Title: SCO1319 (Membrane protein) in Streptomyces coelicolor

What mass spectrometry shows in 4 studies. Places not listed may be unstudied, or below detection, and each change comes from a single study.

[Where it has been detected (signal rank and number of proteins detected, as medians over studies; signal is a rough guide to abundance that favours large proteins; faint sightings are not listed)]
* cultured cells: no. 970 of 1800 (2 studies, 770 to 1200)

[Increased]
* atrA overexpression vs empty vector, both in scbA deletion strain, 27 h, in Streptomyces coelicolor A3(2) scbA deletion strains grown on solid 79NG medium: 9.2-fold (n=3)

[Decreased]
* strain 8H1B vs wild type, in Streptomyces coelicolor colonies grown on SFM agar: 1.5-fold (n=3)